AP-5 complex subunit mu-1 (Ap5m1), Mus musculus

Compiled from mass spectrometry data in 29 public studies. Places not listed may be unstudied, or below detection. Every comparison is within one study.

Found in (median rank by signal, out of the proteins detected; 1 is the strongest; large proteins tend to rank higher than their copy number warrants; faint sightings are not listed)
* posterior presomitic mesoderm — no. 2800 of 7400 (1 study)
* anterior presomitic mesoderm — no. 4000 of 7500 (1 study)
* cultured microglia — no. 4000 of 7000 (1 study)
* somites — no. 4200 of 7500 (1 study)
* CD8+ T cells — no. 4200 of 7200 (2 studies, 3400 to 4900)
* B cells — no. 4400 of 7500 (1 study)
* bone marrow inflammatory monocytes — no. 4300 of 6700 (1 study)
* ML-1 cells — no. 4400 of 7000 (1 study)
* spinal cord macrophages — no. 4900 of 8400 (1 study)
* microglia — no. 4700 of 7400 (1 study)
* lymph node T cells — no. 4700 of 7000 (1 study)
* IMG microglial cells — no. 5000 of 7700 (2 studies, 4900 to 5100)
* BV-2 cells — no. 5200 of 8100 (1 study)
* bone marrow-derived macrophages — no. 5200 of 8000 (2 studies, 5000 to 5400)
* CD4+ T cells — no. 4900 of 7100 (1 study)
* striatum — no. 5500 of 8800 (1 study)
* kidney — no. 6100 of 11000 (1 study)
* brain — no. 6200 of 11000 (1 study)
* liver — no. 5700 of 8700 (4 studies, 5000 to 5700)
* spleen — no. 5900 of 8600 (2 studies, 5500 to 6300)
* testis — no. 6600 of 9600 (2 studies, 5900 to 7300)

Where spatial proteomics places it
* cytoplasm — liver

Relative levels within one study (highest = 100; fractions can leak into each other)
* cultured microglia 100, BV-2 cells 42, microglia 13
* posterior presomitic mesoderm 100, anterior presomitic mesoderm 45, somites 33

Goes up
* membrane fraction of bone marrow cells from INR leukemic mice co-cultured with bone marrow endothelial cells; Compound 27 Elovl1 inhibitor (7 days) vs vehicle: 1.5× (n=3)
* livers of adult female mice after 24 h fasting; hepatocyte Tsc1 knockout vs wild type: 1.3× (n=4)
* cultured primary mouse mast cells; IgE and IL-33 vs untreated: 1.5× (n=4)

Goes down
* primary B cells from mouse lymph nodes, activated in culture; LPS + IL-4 stimulation vs naive: 2.3× (n=3)
* primary B cells from mouse lymph nodes; activated vs naive: 3.5× (n=3)
* CD19+ B cells sorted from lymph nodes of adult C57BL/6 mice; LPS and IL-4 (24 h) vs naive: 1.6× (n=3)
* B cells purified from lymph nodes of adult C57BL/6 mice; anti-CD40 (40 h) vs naive: 1.9× (n=3)
* B cells purified from lymph nodes of adult C57BL/6 mice; anti-CD40 + IL-4 (40 h) vs naive: 2.6× (n=3)
* B cells purified from lymph nodes of adult C57BL/6 mice; anti-IgM (40 h) vs naive: 2.9× (n=3)
* B cells purified from lymph nodes of adult C57BL/6 mice; anti-IgM + anti-CD40 (40 h) vs naive: 1.8× (n=3); this study has 2 more such comparisons
* EpCAM+ colonic epithelial cells sorted from distal colon of C57BL/6 mice; wild-type C. rodentium-attached cells (6 dpi) vs uninfected: 1.5× (n=3)
* sorted male germ cells from mouse testis; early pachytene vs zygotene spermatocytes: 1.5× (n=3)

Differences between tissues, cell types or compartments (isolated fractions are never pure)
* Mus musculus; posterior PSM vs anterior PSM: 2.4× higher (n=3)